**Sus scrofa URB1 (URB1 ribosome biosis homolog) [A0A286ZYB9]**

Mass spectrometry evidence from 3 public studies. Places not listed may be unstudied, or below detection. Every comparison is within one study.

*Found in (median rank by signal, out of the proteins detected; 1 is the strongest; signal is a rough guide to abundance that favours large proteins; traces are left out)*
  granulosa cells — rank 1700 of 3100 (1 study)
  pancreatic ductal organoids — rank 4200 of 8300 (1 study)
  pancreas — rank 4300 of 6900 (1 study)